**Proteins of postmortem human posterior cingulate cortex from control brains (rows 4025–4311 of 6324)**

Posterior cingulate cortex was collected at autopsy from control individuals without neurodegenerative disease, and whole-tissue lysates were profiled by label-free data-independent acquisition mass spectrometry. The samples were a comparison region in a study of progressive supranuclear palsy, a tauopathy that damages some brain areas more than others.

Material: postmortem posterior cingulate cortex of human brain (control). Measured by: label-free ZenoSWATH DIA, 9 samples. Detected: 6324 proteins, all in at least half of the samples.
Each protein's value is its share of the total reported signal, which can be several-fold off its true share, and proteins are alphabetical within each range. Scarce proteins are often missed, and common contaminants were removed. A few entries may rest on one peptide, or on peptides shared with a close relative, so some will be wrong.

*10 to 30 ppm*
* AASS – Alpha-aminoadipic semialdehyde synthase, mitochondrial
* ABCA8 – ABC-type organic anion transporter ABCA8
* ABHD6 – Monoacylglycerol lipase ABHD6
* ACBD3 – Golgi resident protein GCP60
* ACE – Angiotensin-converting enzyme
* ACTL6B – Actin-like protein 6B
* ADCY9 – Adenylate cyclase type 9
* AFG2B – ATPase family gene 2 protein homolog B
* AGTPBP1 – Cytosolic carboxypeptidase 1
* ALDH18A1 – Delta-1-pyrroline-5-carboxylate synthase
* ALS2 – Alsin
* AMPD3 – AMP deaminase 3
* ARG2 – Arginase-2, mitochondrial
* ARHGAP12 – Rho GTPase-activating protein 12
* ARHGEF18 – Rho guanine nucleotide exchange factor 18
* ART3 – Ecto-ADP-ribosyltransferase 3
* ASPHD2 – Aspartate beta-hydroxylase domain-containing protein 2
* ATXN2L – Ataxin-2-like protein
* BBS7 – BBSome complex member BBS7
* BCAS1 – Breast carcinoma-amplified sequence 1
* BID – BH3-interacting domain death agonist
* BLOC1S2 – Biogenesis of lysosome-related organelles complex 1 subunit 2
* BLTP1 – Bridge-like lipid transfer protein family member 1
* BORCS6 – BLOC-1-related complex subunit 6
* C1S – Complement C1s subcomponent
* C4BPA – C4b-binding protein alpha chain
* C9 – Complement component C9
* CA3 – Carbonic anhydrase 3
* CA8 – Carbonic anhydrase-related protein
* CALU – Calumenin
* CBL – E3 ubiquitin-protein ligase CBL
* CCAR1 – Cell division cycle and apoptosis regulator protein 1
* CCDC51 – Mitochondrial potassium channel
* CCDC91 – Coiled-coil domain-containing protein 91
* CCM2 – Cerebral cavernous malformations 2 protein
* CD14 – Monocyte differentiation antigen CD14
* CDK16 – Cyclin-dependent kinase 16
* CENPV – Centromere protein V
* CHD4 – Chromodomain-helicase-DNA-binding protein 4
* CLCN4 – H(+)/Cl(-) exchange transporter 4
* CLCN7 – H(+)/Cl(-) exchange transporter 7
* CNBP – CCHC-type zinc finger nucleic acid binding protein
* CNTN3 – Contactin-3
* CNTN4 – Contactin-4
* COA7 – Cytochrome c oxidase assembly factor 7
* COG7 – Conserved oligomeric Golgi complex subunit 7
* COL11A1 – Collagen alpha-1(XI) chain
* COL5A1 – Collagen alpha-1(V) chain
* COMMD7 – COMM domain-containing protein 7
* COPS7B – COP9 signalosome complex subunit 7b
* CORO2A – Coronin-2A
* CPTP – Ceramide-1-phosphate transfer protein
* CREG1 – Protein CREG1
* CSMD2 – CUB and sushi domain-containing protein 2
* CTSA – Lysosomal protective protein
* CTTNBP2 – Cortactin-binding protein 2
* CUTC – Copper homeostasis protein cutC homolog
* CYP4F11 – Cytochrome P450 4F11
* DCPS – m7GpppX diphosphatase
* DGKI – Diacylglycerol kinase iota
* DNAJC13 – DnaJ homolog subfamily C member 13
* DNAL1 – Dynein axonemal light chain 1
* DPAGT1 – UDP-N-acetylglucosamine--dolichyl-phosphate N-acetylglucosaminephosphotransferase
* ECSIT – Evolutionarily conserved signaling intermediate in Toll pathway, mitochondrial
* EFNB3 – Ephrin-B3
* ELP2 – Elongator complex protein 2
* EML1 – Echinoderm microtubule-associated protein-like 1
* ENTPD1 – Ectonucleoside triphosphate diphosphohydrolase 1
* ERGIC3 – Endoplasmic reticulum-Golgi intermediate compartment protein 3
* ERMN – Ermin
* FAIM – Fas apoptotic inhibitory molecule 1
* FAM114A1 – Protein NOXP20
* FAM131B – Protein FAM131B
* FBXO44 – F-box only protein 44
* FGFR3 – Fibroblast growth factor receptor 3
* FMN2 – Formin-2
* FRK – Tyrosine-protein kinase FRK
* GIMAP4 – GTPase IMAP family member 4
* GLDC – Glycine dehydrogenase (decarboxylating), mitochondrial
* GPR89A/GPR89B – Golgi pH regulator A
* GPSM2 – G-protein-signaling modulator 2
* GRIK3 – Glutamate receptor ionotropic, kainate 3
* GRK6 – G protein-coupled receptor kinase 6
* GRM7 – Metabotropic glutamate receptor 7
* GSTM5 – Glutathione S-transferase Mu 5
* GUF1 – Translation factor GUF1, mitochondrial
* HACE1 – E3 ubiquitin-protein ligase HACE1
* HDGF – Hepatoma-derived growth factor
* HS1BP3 – HCLS1-binding protein 3
* IGSF1 – Immunoglobulin superfamily member 1
* ILKAP – Integrin-linked kinase-associated serine/threonine phosphatase 2C
* INPP5J – Phosphatidylinositol 4,5-bisphosphate 5-phosphatase A
* IQSEC3 – IQ motif and SEC7 domain-containing protein 3
* ISLR2 – Immunoglobulin superfamily containing leucine-rich repeat protein 2
* ITGB4 – Integrin beta-4
* ITGB5 – Integrin beta-5
* KCNC3 – Voltage-gated potassium channel KCNC3
* KCNIP4 – Kv channel-interacting protein 4
* KIAA1549 – UPF0606 protein KIAA1549
* KLC4 – Kinesin light chain 4
* KNDC1 – Kinase non-catalytic C-lobe domain-containing protein 1
* L3HYPDH – Trans-3-hydroxy-L-proline dehydratase
* LACTB2 – Endoribonuclease LACTB2
* LAMA4 – Laminin subunit alpha-4
* LINGO2 – Leucine-rich repeat and immunoglobulin-like domain-containing nogo receptor-interacting protein 2
* LMAN2L – VIP36-like protein
* LMOD1 – Leiomodin-1
* LPCAT2 – Lysophosphatidylcholine acyltransferase 2
* LRFN4 – Leucine-rich repeat and fibronectin type-III domain-containing protein 4
* LRRC8B – Volume-regulated anion channel subunit LRRC8B
* LRRTM1 – Leucine-rich repeat transmembrane neuronal protein 1
* LSM14A – Protein LSM14 homolog A
* LZTS3 – Leucine zipper putative tumor suppressor 3
* MACROD2 – ADP-ribose glycohydrolase MACROD2
* MAGI3 – Membrane-associated guanylate kinase, WW and PDZ domain-containing protein 3
* MAP4K3 – Mitogen-activated protein kinase kinase kinase kinase 3
* MAP4K4 – Mitogen-activated protein kinase kinase kinase kinase 4
* MAPK8IP2 – C-Jun-amino-terminal kinase-interacting protein 2
* MBOAT2 – Membrane-bound glycerophospholipid O-acyltransferase 2
* MCAT – Malonyl-CoA-acyl carrier protein transacylase, mitochondrial
* MCTP1 – Multiple C2 and transmembrane domain-containing protein 1
* MEMO1 – Protein MEMO1
* MESD – LRP chaperone MESD
* MLST8 – Target of rapamycin complex subunit LST8
* MON1B – Vacuolar fusion protein MON1 homolog B
* MOSPD2 – Motile sperm domain-containing protein 2
* MPZL1 – Myelin protein zero-like protein 1
* MRI1 – Methylthioribose-1-phosphate isomerase
* MRPL11 – Large ribosomal subunit protein uL11m
* MRPL15 – Large ribosomal subunit protein uL15m
* MRPL18 – Large ribosomal subunit protein uL18m
* MRPL39 – Large ribosomal subunit protein mL39
* MRPL44 – Large ribosomal subunit protein mL44
* MRPL48 – Large ribosomal subunit protein mL48
* MRPS23 – Small ribosomal subunit protein mS23
* MRPS5 – Small ribosomal subunit protein uS5m
* MRPS7 – Small ribosomal subunit protein uS7m
* MTA2 – Metastasis-associated protein MTA2
* MTMR7 – Phosphatidylinositol-3-phosphate phosphatase MTMR7
* NAA25 – N-alpha-acetyltransferase 25, NatB auxiliary subunit
* NACA – Nascent polypeptide-associated complex subunit alpha, muscle-specific form
* NACAD – NAC-alpha domain-containing protein 1
* NASP – Nuclear autoantigenic sperm protein
* NAV1 – Neuron navigator 1
* NEK7 – Serine/threonine-protein kinase Nek7
* NES – Nestin
* NGLY1 – Peptide-N(4)-(N-acetyl-beta-glucosaminyl)asparagine amidase
* NIPAL3 – NIPA-like protein 3
* NOP9 – Nucleolar protein 9
* NT5C1A – Cytosolic 5'-nucleotidase 1A
* NT5C3B – 7-methylguanosine phosphate-specific 5'-nucleotidase
* NUBP1 – Cytosolic Fe-S cluster assembly factor NUBP1
* NUBP2 – Cytosolic Fe-S cluster assembly factor NUBP2
* NUDT19 – Acyl-coenzyme A diphosphatase NUDT19
* NUP210 – Nuclear pore membrane glycoprotein 210
* NUP54 – Nucleoporin p54
* NUP62 – Nuclear pore glycoprotein p62
* NUP88 – Nuclear pore complex protein Nup88
* OLFML1 – Olfactomedin-like protein 1
* OSBPL6 – Oxysterol-binding protein-related protein 6
* OSBPL9 – Oxysterol-binding protein-related protein 9
* OTUD6B – Deubiquitinase OTUD6B
* OXSM – 3-oxoacyl-[acyl-carrier-protein] synthase, mitochondrial
* P2RY12 – P2Y purinoceptor 12
* P4HA1 – Prolyl 4-hydroxylase subunit alpha-1
* PABPC1L2A – Polyadenylate-binding protein 1-like 2
* PACSIN3 – Protein kinase C and casein kinase substrate in neurons protein 3
* PAK5 – Serine/threonine-protein kinase PAK 5
* PBDC1 – Protein PBDC1
* PCSK2 – Neuroendocrine convertase 2
* PDCL – Phosducin-like protein
* PDCL3 – Phosducin-like protein 3
* PDE4B – 3',5'-cyclic-AMP phosphodiesterase 4B
* PDE4DIP – Myomegalin
* PDLIM7 – PDZ and LIM domain protein 7
* PDS5B – Sister chromatid cohesion protein PDS5 homolog B
* PDZD8 – PDZ domain-containing protein 8
* PECAM1 – Platelet endothelial cell adhesion molecule
* PGAP1 – GPI inositol-deacylase
* PHKG1 – Phosphorylase b kinase gamma catalytic chain, skeletal muscle/heart isoform
* PHPT1 – 14 kDa phosphohistidine phosphatase
* PHYH – Phytanoyl-CoA dioxygenase, peroxisomal
* PHYKPL – 5-phosphohydroxy-L-lysine phospho-lyase
* PIANP – PILR alpha-associated neural protein
* PKLR – Pyruvate kinase PKLR
* PLIN4 – Perilipin-4
* PLPPR4 – Phospholipid phosphatase-related protein type 4
* PLSCR3 – Phospholipid scramblase 3
* PMM2 – Phosphomannomutase 2
* POLR2A – DNA-directed RNA polymerase II subunit RPB1
* POLR2E – DNA-directed RNA polymerases I, II, and III subunit RPABC1
* PPIP5K1 – Inositol hexakisphosphate and diphosphoinositol-pentakisphosphate kinase 1
* PPM1G – Protein phosphatase 1G
* PPM1L – Protein phosphatase 1L
* PPP1R16B – Protein phosphatase 1 regulatory inhibitor subunit 16B
* PPP1R37 – Protein phosphatase 1 regulatory subunit 37
* PPP4C – Serine/threonine-protein phosphatase 4 catalytic subunit
* PRKN – E3 ubiquitin-protein ligase parkin
* PRP4K – Serine/threonine-protein kinase PRP4 homolog
* PRPF40A – Pre-mRNA-processing factor 40 homolog A
* PRRC2A – Protein PRRC2A
* PRRC2C – Protein PRRC2C
* PRTFDC1 – Phosphoribosyltransferase domain-containing protein 1
* PSMB9 – Proteasome subunit beta type-9
* PTPRJ – Receptor-type tyrosine-protein phosphatase eta
* PTPRK – Receptor-type tyrosine-protein phosphatase kappa
* PTRH2 – Peptidyl-tRNA hydrolase 2, mitochondrial
* PURG – Purine-rich element-binding protein gamma
* RAB11FIP2 – Rab11 family-interacting protein 2
* RAB29 – Ras-related protein Rab-7L1
* RAB9B – Ras-related protein Rab-9B
* RALYL – RNA-binding Raly-like protein
* RB1CC1 – RB1-inducible coiled-coil protein 1
* RBBP7 – Histone-binding protein RBBP7
* RBP7 – Retinoid-binding protein 7
* REPS1 – RalBP1-associated Eps domain-containing protein 1
* RGMA – Repulsive guidance molecule A
* RIN1 – Ras and Rab interactor 1
* RNF25 – E3 ubiquitin-protein ligase RNF25
* RPL31 – Large ribosomal subunit protein eL31
* RPRD1B – Regulation of nuclear pre-mRNA domain-containing protein 1B
* RPS6KA1 – Ribosomal protein S6 kinase alpha-1
* SCAMP2 – Secretory carrier-associated membrane protein 2
* SCFD2 – Sec1 family domain-containing protein 2
* SDC3 – Syndecan-3
* SEC11A – Signal peptidase complex catalytic subunit SEC11A
* SERAC1 – Protein SERAC1
* SFXN4 – Sideroflexin-4
* SHMT1 – Serine hydroxymethyltransferase, cytosolic
* SLC41A3 – Solute carrier family 41 member 3
* SLC4A7 – Sodium bicarbonate cotransporter 3
* SLC6A9 – Sodium- and chloride-dependent glycine transporter 1
* SLFNL1 – Schlafen-like protein 1
* SMARCA2 – SWI/SNF-related matrix-associated actin-dependent regulator of chromatin subfamily A member 2
* SMARCA5 – SWI/SNF-related matrix-associated actin-dependent regulator of chromatin subfamily A member 5
* SNAP23 – Synaptosomal-associated protein 23
* SNAPIN – SNARE-associated protein Snapin
* SNN – Stannin
* SNRK – SNF-related serine/threonine-protein kinase
* SNRPA1 – U2 small nuclear ribonucleoprotein A'
* SNX7 – Sorting nexin-7
* SPCS2 – Signal peptidase complex subunit 2
* SPECC1L – Cytospin-A
* SPRED1 – Sprouty-related, EVH1 domain-containing protein 1
* SSH3 – Protein phosphatase Slingshot homolog 3
* STAMBPL1 – AMSH-like protease
* STARD3NL – STARD3 N-terminal-like protein
* STARD7 – StAR-related lipid transfer protein 7, mitochondrial
* STAT5B – Signal transducer and activator of transcription 5B
* STEAP2 – Metalloreductase STEAP2
* STK25 – Serine/threonine-protein kinase 25
* SYNDIG1 – Synapse differentiation-inducing gene protein 1
* TAMALIN – Protein TAMALIN
* TARS2 – Threonine--tRNA ligase, mitochondrial
* TBC1D1 – TBC1 domain family member 1
* TBCEL – Tubulin-specific chaperone cofactor E-like protein
* TBL1XR1 – F-box-like/WD repeat-containing protein TBL1XR1
* THRAP3 – Thyroid hormone receptor-associated protein 3
* TIA1 – Cytotoxic granule associated RNA binding protein TIA1
* TMEM143 – Transmembrane protein 143
* TMEM63B – Mechanosensitive cation channel TMEM63B
* TNS2 – Tensin-2
* TP53I3 – Quinone oxidoreductase PIG3
* TPMT – Thiopurine S-methyltransferase
* TRAPPC13 – Trafficking protein particle complex subunit 13
* TRAPPC14 – Trafficking protein particle complex subunit 14
* TYMP – Thymidine phosphorylase
* UBAC1 – Ubiquitin-associated domain-containing protein 1
* UBASH3B – Ubiquitin-associated and SH3 domain-containing protein B
* UBE2I – SUMO-conjugating enzyme UBC9
* UBE3B – Ubiquitin-protein ligase E3B
* UBL3 – Ubiquitin-like protein 3
* UBXN2B – UBX domain-containing protein 2B
* UPF2 – Regulator of nonsense transcripts 2
* USP22 – Ubiquitin carboxyl-terminal hydrolase 22
* USP32 – Ubiquitin carboxyl-terminal hydrolase 32
* USP9Y – Ubiquitin carboxyl-terminal hydrolase 9Y
* VGF – Neurosecretory protein VGF
* VMP1 – Vacuole membrane protein 1
* VPS37A – Vacuolar protein sorting-associated protein 37A
* VPS41 – Vacuolar protein sorting-associated protein 41 homolog
* WRNIP1 – ATPase WRNIP1
* XRCC1 – DNA repair protein XRCC1
* YIF1B – Protein YIF1B
* ZNF365 – Protein ZNF365
* ZNF512 – Zinc finger protein 512
* ZW10 – Centromere/kinetochore protein zw10 homolog